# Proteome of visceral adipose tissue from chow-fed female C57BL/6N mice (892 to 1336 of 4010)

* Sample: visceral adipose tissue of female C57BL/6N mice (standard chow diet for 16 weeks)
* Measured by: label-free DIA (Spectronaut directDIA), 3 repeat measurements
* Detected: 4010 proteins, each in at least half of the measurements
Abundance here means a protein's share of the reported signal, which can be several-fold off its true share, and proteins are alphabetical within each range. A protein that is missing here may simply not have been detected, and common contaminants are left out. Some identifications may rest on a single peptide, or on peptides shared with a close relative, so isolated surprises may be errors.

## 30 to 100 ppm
Alanine--tRNA ligase, cytoplasmic (Aars1); 1-acylglycerol-3-phosphate O-acyltransferase ABHD5 (Abhd5); Actin-binding LIM protein 2 (Ablim2); 3-ketoacyl-CoA thiolase A, peroxisomal (Acaa1a); Acyl-CoA dehydrogenase family member 10 (Acad10); Complex I assembly factor ACAD9, mitochondrial (Acad9); Acyl-coenzyme A thioesterase 13 (Acot13); Medium-chain acyl-CoA ligase ACSF2, mitochondrial (Acsf2); Alpha-actinin-2 (Actn2); Alpha-actinin-3 (Actn3); Actin-related protein 2 (Actr2); N-acyl-aromatic-L-amino acid amidohydrolase (carboxylate-forming) (Acy3); A disintegrin and metallopeptidase domain 3 (Adam3); Gamma-adducin (Add3); Adipose-secreted signaling protein (Adissp); ADP-ribosylhydrolase ARH3 (Adprs); Afadin (Afdn); S-adenosylhomocysteine hydrolase-like protein 1 (Ahcyl1); Putative adenosylhomocysteinase 3 (Ahcyl2); Activator of 90 kDa heat shock protein ATPase homolog 1 (Ahsa1).
Apoptosis-inducing factor 1, mitochondrial (Aifm1); Aminoacyl tRNA synthase complex-interacting multifunctional protein 1 (Aimp1); Akirin-1 (Akirin1); Aldo-keto reductase family 1 member B7 (Akr1b7); Aldose reductase-related protein 2 (Akr1b8); Aldo-keto reductase family 1 member C18 (Akr1c18); Aldo-keto reductase family 1 member D1 (Akr1d1); Aflatoxin B1 aldehyde reductase member 2 (Akr7a2); Delta-aminolevulinic acid dehydratase (Alad); CD166 antigen (Alcam); Aldehyde dehydrogenase, cytosolic 1 (Aldh1a7); Aldehyde dehydrogenase family 3 member B2 (Aldh3b2); Fructose-bisphosphate aldolase B (Aldob); AMP deaminase 1 (Ampd1); Acidic leucine-rich nuclear phosphoprotein 32 family member A (Anp32a); Annexin A7 (Anxa7); AP-1 complex subunit beta-1 (Ap1b1); AP-2 complex subunit mu (Ap2m1); Apolipoprotein D (Apod); Apolipoprotein E (Apoe).
ADP-ribosylation factor 3 (Arf3); Arginase-1 (Arg1); Rho GTPase-activating protein 1 (Arhgap1); ADP-ribosylation factor-like protein 3 (Arl3); Actin-related protein 2/3 complex subunit 5-like protein (Arpc5l); Arylsulfatase A (Arsa); Arylsulfatase B (Arsb); Arsenite methyltransferase (As3mt); Asporin (Aspn); Isoaspartyl peptidase/L-asparaginase (Asrgl1); Argininosuccinate synthase (Ass1); Sodium/potassium-transporting ATPase subunit alpha-2 (Atp1a2); Sarcoplasmic/endoplasmic reticulum calcium ATPase 1 (Atp2a1); Plasma membrane calcium-transporting ATPase 4 (Atp2b4); ATP synthase F(1) complex subunit delta, mitochondrial (Atp5f1d); ATP synthase F(1) complex subunit epsilon, mitochondrial (Atp5f1e); ATP synthase peripheral stalk subunit b, mitochondrial (Atp5pb); V-type proton ATPase subunit d 1 (Atp6v0d1); BAG family molecular chaperone regulator 3 (Bag3); Biliverdin reductase A (Blvra).
BolA-like protein 1 (Bola1); Biotinidase (Btd); Mitotic checkpoint protein BUB3 (Bub3); Complement C1q subcomponent subunit A (C1qa); Complement C1q subcomponent subunit B (C1qb); Complement C1q subcomponent subunit C (C1qc); Complement C4-B (C4b); Calcyclin-binding protein (Cacybp); Calumenin (Calu); Cullin-associated NEDD8-dissociated protein 1 (Cand1); Caveolin-2 (Cav2); Carbonyl reductase [NADPH] 2 (Cbr2); Cell division cycle and apoptosis regulator protein 1 (Ccar1); Coiled-coil domain-containing protein 25 (Ccdc25); Coiled-coil domain-containing protein 6 (Ccdc6); Copper chaperone for superoxide dismutase (Ccs); T-complex protein 1 subunit delta (Cct4); Scavenger receptor cysteine-rich type 1 protein M130 (Cd163); CD2-associated protein (Cd2ap); CD5 antigen-like (Cd5l).
Hsp90 co-chaperone Cdc37 (Cdc37); Cadherin-5 (Cdh5); Liver carboxylesterase 1 (Ces1); Pyrethroid hydrolase Ces2e (Ces2e); Charged multivesicular body protein 1a (Chmp1a); Charged multivesicular body protein 2a (Chmp2a); Calcineurin B homologous protein 1 (Chp1); Tetranectin (Clec3b); Chloride intracellular channel protein 1 (Clic1); CCHC-type zinc finger nucleic acid binding protein (Cnbp); Protein canopy homolog 3 (Cnpy3); Collagen alpha-1(IV) chain (Col4a1); Collagen alpha-3(IV) chain (Col4a3); COP9 signalosome complex subunit 6 (Cops6); Ubiquinone biosynthesis O-methyltransferase, mitochondrial (Coq3); Ubiquinone biosynthesis protein COQ9, mitochondrial (Coq9); Coronin-7 (Coro7); Copine-3 (Cpne3); Carbamoyl-phosphate synthase [ammonia], mitochondrial (Cps1); Protein disulfide isomerase Creld1 (Creld1).
Cysteine-rich protein 2 (Crip2); Adapter molecule crk (Crk); Crk-like protein (Crkl); Quinone oxidoreductase-like protein 1 (Cryzl1); Di-N-acetylchitobiase (Ctbs); Lysosomal protective protein (Ctsa); Pro-cathepsin H (Ctsh); Cathepsin S (Ctss); Cathepsin Z (Ctsz); Cytochrome P450 2E1 (Cyp2e1); CXXC motif containing zinc binding protein (Czib); Dynactin subunit 1 (Dctn1); Dynactin subunit 6 (Dctn6); L-xylulose reductase (Dcxr); DNA damage-binding protein 1 (Ddb1); Density-regulated protein (Denr); D-glutamate cyclase, mitochondrial (Dglucy); Deoxyguanosine kinase, mitochondrial (Dguok); Dehydrogenase/reductase SDR family member 11 (Dhrs11); DnaJ homolog subfamily A member 1 (Dnaja1).
DnaJ homolog subfamily C member 3 (Dnajc3); DnaJ homolog subfamily C member 8 (Dnajc8); Dipeptidase 1 (Dpep1); D-aminoacyl-tRNA deacylase 2 (Dtd2); Dual specificity protein phosphatase 3 (Dusp3); Cytoplasmic dynein 1 intermediate chain 2 (Dync1i2); Enoyl-CoA hydratase domain-containing protein 3, mitochondrial (Echdc3); Enoyl-CoA delta isomerase 1, mitochondrial (Eci1); Endothelial differentiation-related factor 1 (Edf1); Elongation factor 1-alpha 2 (Eef1a2); Elongation factor 1-beta (Eef1b); EGF-containing fibulin-like extracellular matrix protein 1 (Efemp1); EF-hand domain-containing protein D2 (Efhd2); EH domain-containing protein 3 (Ehd3); Eukaryotic translation initiation factor 2A (Eif2a); Eukaryotic translation initiation factor 3 subunit C (Eif3c); Eukaryotic translation initiation factor 3 subunit F (Eif3f); Eukaryotic translation initiation factor 3 subunit G (Eif3g); Eukaryotic translation initiation factor 3 subunit I (Eif3i); Eukaryotic translation initiation factor 3 subunit J-A (Eif3j1).
Eukaryotic translation initiation factor 5 (Eif5); Elongin-B (Elob); EMILIN-1 (Emilin1); Glutamyl aminopeptidase (Enpep); Ectonucleoside triphosphate diphosphohydrolase 2 (Entpd2); Mammalian ependymin-related protein 1 (Epdr1); Epiplakin (Eppk1); Epidermal growth factor receptor substrate 15 (Eps15); Enhancer of rudimentary homolog (Erh); Erlin-2 (Erlin2); S-formylglutathione hydrolase (Esd); Electron transfer flavoprotein-ubiquinone oxidoreductase, mitochondrial (Etfdh); RNA-binding protein EWS (Ewsr1); Oxaloacetate tautomerase Fahd2a, mitochondrial (Fahd2a); Ficolin-1 (Fcn1); NADPH:adrenodoxin oxidoreductase, mitochondrial (Fdxr); Fermitin family homolog 2 (Fermt2); Peptidyl-prolyl cis-trans isomerase FKBP3 (Fkbp3); Peptidyl-prolyl cis-trans isomerase FKBP4 (Fkbp4); Peptidyl-prolyl cis-trans isomerase FKBP9 (Fkbp9).
Flotillin-1 (Flot1); Flotillin-2 (Flot2); Forkhead box protein L2 (Foxl2); GDP-fucose protein O-fucosyltransferase 4 (Fut11); RNA-binding protein FXR2 (Fxr2); Phospholemman (Fxyd1); Ras GTPase-activating protein-binding protein 1 (G3bp1); Glycine--tRNA ligase (Gars1); 1,4-alpha-glucan-branching enzyme (Gbe1); Glutamate--cysteine ligase regulatory subunit (Gclm); Stalled ribosome sensor GCN1 (Gcn1); FAD-linked sulfhydryl oxidase ALR (Gfer); Glutaredoxin-3 (Glrx3); GMP reductase 1 (Gmpr); GMP reductase 2 (Gmpr2); Guanine nucleotide-binding protein G(i) subunit alpha-1 (Gnai1); Guanine nucleotide-binding protein G(q) subunit alpha (Gnaq); Guanine nucleotide-binding protein G(s) subunit alpha isoforms short (Gnas); Guanine nucleotide-binding protein G(I)/G(S)/G(O) subunit gamma-5 (Gng5); Golgin subfamily A member 5 (Golga5).
Glucose-6-phosphate isomerase (Gpi); Phosphatidylinositol-glycan-specific phospholipase D (Gpld1); Alanine aminotransferase 2 (Gpt2); Growth factor receptor-bound protein 2 (Grb2); GrpE protein homolog 1, mitochondrial (Grpel1); Eukaryotic peptide chain release factor GTP-binding subunit ERF3A (Gspt1); Glutathione reductase, mitochondrial (Gsr); Glutathione synthetase (Gss); Glutathione S-transferase A4 (Gsta4); Beta-glucuronidase (Gusb); Histone H2A type 2-B (H2ac21); 3-hydroxyanthranilate 3,4-dioxygenase (Haao); 2-hydroxyacyl-CoA lyase 1 (Hacl1); Hepatoma-derived growth factor (Hdgf); Hepatoma-derived growth factor-related protein 3 (Hdgfl3); Heme-binding protein 1 (Hebp1); Beta-hexosaminidase subunit alpha (Hexa); Beta-hexosaminidase subunit beta (Hexb); Hepatocyte growth factor-regulated tyrosine kinase substrate (Hgs); Adenosine 5'-monophosphoramidase HINT2 (Hint2).
Hydroxymethylglutaryl-CoA synthase, mitochondrial (Hmgcs2); Heterogeneous nuclear ribonucleoprotein D-like (Hnrnpdl); Protein Hook homolog 3 (Hook3); Heat shock 70 kDa protein 12A (Hspa12a); Heat shock 70 kDa protein 1-like (Hspa1l); Heat shock 70 kDa protein 4L (Hspa4l); Heat shock protein beta-8 (Hspb8); Heat shock protein 105 kDa (Hsph1); Protein HTATIP2 (Htatip2); Isocitrate dehydrogenase [NADP], mitochondrial (Idh2); Immunoglobulin kappa variable 5-48 (Igkv5-48); MICOS complex subunit Mic60 (Immt); Iron-sulfur cluster assembly enzyme ISCU (Iscu); Isochorismatase domain-containing protein 1 (Isoc1); Integrin alpha-6 (Itga6); Integrin alpha-7 (Itga7); Inter-alpha-trypsin inhibitor heavy chain H1 (Itih1); KN motif and ankyrin repeat domain-containing protein 3 (Kank3); Potassium voltage-gated channel subfamily A member 10 (Kcna10); Kinesin-1 heavy chain (Kif5b).
Kinesin light chain 1 (Klc1); Keratin, type II cytoskeletal 7 (Krt7); Endoribonuclease LACTB2 (Lactb2); Lysosome-associated membrane glycoprotein 1 (Lamp1); LIM domain-binding protein 3 (Ldb3); LIM domain and actin-binding protein 1 (Lima1); Protein lin-7 homolog C (Lin7c); Vesicular integral-membrane protein VIP36 (Lman2); Lon protease homolog, mitochondrial (Lonp1); Leucine-rich repeat neuronal protein 4 (Lrrn4); Lymphocyte-specific protein 1 (Lsp1); Leukotriene A-4 hydrolase (Lta4h); Latent-transforming growth factor beta-binding protein 4 (Ltbp4); Lysophospholipase-like protein 1 (Lyplal1); Cation-dependent mannose-6-phosphate receptor (M6pr); Dolichyl-diphosphooligosaccharide--protein glycosyltransferase subunit MAGT1 (Magt1); Protein MAL2 (Mal2); Epididymis-specific alpha-mannosidase (Man2b2); Mesencephalic astrocyte-derived neurotrophic factor (Manf); Mitogen-activated protein kinase 1 (Mapk1).
Microtubule-associated protein RP/EB family member 1 (Mapre1); Myristoylated alanine-rich C-kinase substrate (Marcks); S-adenosylmethionine synthase isoform type-2 (Mat2a); Matrin-3 (Matr3); Myoglobin (Mb); Mannose-binding protein A (Mbl1); Malonyl-CoA-acyl carrier protein transacylase, mitochondrial (Mcat); LRP chaperone MESD (Mesd); C-1-tetrahydrofolate synthase, cytoplasmic (Mthfd1); Myosin-binding protein C, fast-type (Mybpc2); Myeloid-derived growth factor (Mydgf); MYG1 exonuclease (Myg1); Myosin light polypeptide 6 (Myl6); Myotilin (Myot); Gamma-soluble NSF attachment protein (Napg); SH2/SH3 adapter protein Nck1 (Nck1); Nicastrin (Ncstn); Protein NDRG2 (Ndrg2); NADH dehydrogenase [ubiquinone] 1 alpha subcomplex subunit 10, mitochondrial (Ndufa10); NADH dehydrogenase [ubiquinone] 1 alpha subcomplex subunit 13 (Ndufa13).
NADH dehydrogenase [ubiquinone] 1 beta subcomplex subunit 8, mitochondrial (Ndufb8); NADH dehydrogenase [ubiquinone] 1 subunit C2 (Ndufc2); NADH dehydrogenase [ubiquinone] iron-sulfur protein 2, mitochondrial (Ndufs2); NADH dehydrogenase [ubiquinone] flavoprotein 1, mitochondrial (Ndufv1); Na(+)/H(+) exchange regulatory cofactor NHE-RF2 (Nherf2); Deaminated glutathione amidase (Nit1); Omega-amidase NIT2 (Nit2); Neurolysin, mitochondrial (Nln); N-myc-interactor (Nmi); NmrA-like family domain-containing protein 1 (Nmral1); NAD(P) transhydrogenase, mitochondrial (Nnt); N-acetylneuraminate lyase (Npl); Nucleophosmin (Npm1); Atrial natriuretic peptide receptor 3 (Npr3); NSFL1 cofactor p47 (Nsfl1c); NAD(P)H pyrophosphatase NUDT13, mitochondrial (Nudt13); Diphosphoinositol polyphosphate phosphohydrolase 1 (Nudt3); Obg-like ATPase 1 (Ola1); Ig kappa chain V-V region MOPC 21 (P01634); Ig kappa chain V-III region PC 3741/TEPC 111 (P01660).
Ig alpha chain C region (P01878); Prolyl 4-hydroxylase subunit alpha-1 (P4ha1); Polyadenylate-binding protein 2 (Pabpn1); Platelet-activating factor acetylhydrolase IB subunit alpha2 (Pafah1b2); Polyadenylate-binding protein-interacting protein 1 (Paip1); Phosphoenolpyruvate carboxykinase, cytosolic [GTP] (Pck1); Proliferating cell nuclear antigen (Pcna); PEST proteolytic signal-containing nuclear protein (Pcnp); Profilin-2 (Pfn2); Protein-glucosylgalactosylhydroxylysine glucosidase (Pgghg); Phosphopentomutase (Pgm2); Placenta-specific gene 8 protein (Plac8); 1-phosphatidylinositol 4,5-bisphosphate phosphodiesterase delta-1 (Plcd1); 5'-3' exonuclease PLD4 (Pld4); Phospholipid phosphatase 3 (Plpp3); NADPH--cytochrome P450 reductase (Por); Peptidyl-prolyl cis-trans isomerase B (Ppib); Peptidyl-prolyl cis-trans isomerase D (Ppid); Periplakin (Ppl); Protein phosphatase 1A (Ppm1a).
Serine/threonine-protein phosphatase PP1-gamma catalytic subunit (Ppp1cc); Protein phosphatase 1 regulatory subunit 12B (Ppp1r12b); Serine/threonine-protein phosphatase 2A catalytic subunit alpha isoform (Ppp2ca); Bone marrow proteoglycan (Prg2); Pre-mRNA-processing factor 40 homolog A (Prpf40a); Ribose-phosphate pyrophosphokinase 1 (Prps1); Prostamide/prostaglandin F synthase (Prxl2b); Proteasome subunit alpha type-1 (Psma1); Proteasome subunit beta type-10 (Psmb10); 26S proteasome regulatory subunit 4 (Psmc1); 26S proteasome regulatory subunit 8 (Psmc5); 26S proteasome non-ATPase regulatory subunit 11 (Psmd11); 26S proteasome non-ATPase regulatory subunit 14 (Psmd14); 26S proteasome non-ATPase regulatory subunit 2 (Psmd2); 26S proteasome non-ATPase regulatory subunit 5 (Psmd5); 26S proteasome non-ATPase regulatory subunit 8 (Psmd8); Paraspeckle component 1 (Pspc1); Phosphoserine phosphatase (Psph); Polypyrimidine tract-binding protein 2 (Ptbp2); N-acetyltaurine hydrolase (Pter).
Prostaglandin E2 receptor EP3 subtype (Ptger3); Serine/threonine-protein phosphatase 2A activator (Ptpa); Poly(U)-binding-splicing factor PUF60 (Puf60); Transcriptional activator protein Pur-alpha (Pura); Queuosine 5'-phosphate N-glycosylase/hydrolase (QNG1); Ras-related protein Rab-14 (Rab14); Ras-related protein Rab-18 (Rab18); Ras-related protein Rab-1B (Rab1b); Ras-related protein Rab-3D (Rab3d); Ras-related protein Rab-6A (Rab6a); Ras-related protein Rab-7a (Rab7a); Ras-related C3 botulinum toxin substrate 1 (Rac1); Small ribosomal subunit protein RACK1 (Rack1); UV excision repair protein RAD23 homolog B (Rad23b); RNA-binding protein Raly (Raly); GTP-binding nuclear protein Ran (Ran); Histone-binding protein RBBP4 (Rbbp4); RNA-binding protein 8A (Rbm8a); RNA binding motif protein, X-linked-like-1 (Rbmxl1); Transcription factor p65 (Rela).
Oligoribonuclease, mitochondrial (Rexo2); RNA-binding protein with serine-rich domain 1 (Rnps1); Large ribosomal subunit protein uL5 (Rpl11); Large ribosomal subunit protein uL22 (Rpl17); Large ribosomal subunit protein eL18 (Rpl18); Large ribosomal subunit protein eL19 (Rpl19); Large ribosomal subunit protein uL23 (Rpl23a); Large ribosomal subunit protein eL27 (Rpl27); Large ribosomal subunit protein uL3 (Rpl3); Large ribosomal subunit protein eL31 (Rpl31); Large ribosomal subunit protein uL30 (Rpl7); Large ribosomal subunit protein eL8 (Rpl7a); Large ribosomal subunit protein P1 (Rplp1); Small ribosomal subunit protein uS15 (Rps13); Small ribosomal subunit protein uS8 (Rps15a); Small ribosomal subunit protein uS13 (Rps18); Small ribosomal subunit protein uS10 (Rps20); Small ribosomal subunit protein eS26 (Rps26); Small ribosomal subunit protein uS7 (Rps5); Small ribosomal subunit protein eS6 (Rps6).
Reticulon-3 (Rtn3); Reticulon-4 (Rtn4); RNA transcription, translation and transport factor protein (RTRAF); SAP domain-containing ribonucleoprotein (Sarnp); Protein SEC13 homolog (Sec13); E-selectin (Sele); Selenide, water dikinase 2 (Sephs2); Septin-11 (Septin11); Septin-4 (Septin4); Septin-6 (Septin6); SERPINE1 mRNA-binding protein 1 (Serbp1); Serine protease inhibitor A3N (Serpina3n); Corticosteroid-binding globulin (Serpina6); Leukocyte elastase inhibitor A (Serpinb1a); Alpha-2-antiplasmin (Serpinf2); Protein SET (Set); Delta-sarcoglycan (Sgcd); Adapter Sh3bgrl (Sh3bgrl); Neutral amino acid transporter B(0) (Slc1a5); Mitochondrial 2-oxoglutarate/malate carrier protein (Slc25a11).
Mitochondrial carnitine/acylcarnitine carrier protein (Slc25a20); Amino acid transporter heavy chain SLC3A2 (Slc3a2); Smoothelin (Smtn); U1 small nuclear ribonucleoprotein A (Snrpa); Small nuclear ribonucleoprotein Sm D2 (Snrpd2); Small nuclear ribonucleoprotein Sm D3 (Snrpd3); Alpha-1-syntrophin (Snta1); NHP2-like protein 1 (Snu13); Sorting nexin-6 (Snx6); Sorbitol dehydrogenase (Sord); Sortilin (Sort1); Serine/arginine repetitive matrix protein 2 (Srrm2); Serrate RNA effector molecule homolog (Srrt); Stomatin-like protein 2, mitochondrial (Stoml2); Striatin (Strn); E3 ubiquitin-protein ligase CHIP (Stub1); Syntaxin-12 (Stx12); Syntaxin-17 (Stx17); Succinate--CoA ligase [GDP-forming] subunit beta, mitochondrial (Suclg2); Inactive C-alpha-formylglycine-generating enzyme 2 (Sumf2).
Small ubiquitin-related modifier 1 (Sumo1); Small ubiquitin-related modifier 2 (Sumo2); FACT complex subunit SPT16 (Supt16h); Transcription elongation factor SPT4-A (Supt4h1a); Synemin (Synm); Synaptopodin-2 (Synpo2); Serine/threonine-protein kinase TAO1 (Taok1); Tubulin-specific chaperone C (Tbcc); Transcription elongation factor A protein 1 (Tcea1); Testis development-related protein (Tdrp); Transforming growth factor beta-1-induced transcript 1 protein (Tgfb1i1); Thyroid hormone-inducible hepatic protein (Thrsp); Nucleolysin TIAR (Tial1); Mitochondrial import inner membrane translocase subunit Tim13 (Timm13); Tight junction protein 1 (Tjp1); Tropomodulin-1 (Tmod1); Tropomodulin-3 (Tmod3); Troponin T, fast skeletal muscle (Tnnt3); Transformer-2 protein homolog beta (Tra2b); Heat shock protein 75 kDa, mitochondrial (Trap1).
Trafficking protein particle complex subunit 3 (Trappc3); Transcription intermediary factor 1-beta (Trim28); Tripartite motif-containing protein 72 (Trim72); Cdc42-interacting protein 4 (Trip10); Tetratricopeptide repeat protein 38 (Ttc38); Tubulin beta-3 chain (Tubb3); Twinfilin-2 (Twf2); Thioredoxin domain-containing protein 5 (Txndc5); Thioredoxin reductase 2, mitochondrial (Txnrd2); UDP-N-acetylhexosamine pyrophosphorylase-like protein 1 (Uap1l1); SUMO-conjugating enzyme UBC9 (Ube2i); Ubiquitin-conjugating enzyme E2 K (Ube2k); NEDD8-conjugating enzyme Ubc12 (Ube2m); Nucleolar transcription factor 1 (Ubtf); Cytochrome b-c1 complex subunit 2, mitochondrial (Uqcrc2); Cytochrome b-c1 complex subunit 8 (Uqcrq); Synaptic vesicle membrane protein VAT-1 homolog (Vat1); Pantetheinase (Vnn1); von Willebrand factor A domain-containing protein 5A (Vwa5a); Tryptophan--tRNA ligase, cytoplasmic (Wars1).
Methylosome protein WDR77 (Wdr77); WAS/WASL-interacting protein family member 1 (Wipf1); Xaa-Pro aminopeptidase 2 (Xpnpep2); Tyrosine--tRNA ligase, cytoplasmic (Yars1); 14-3-3 protein theta (Ywhaq).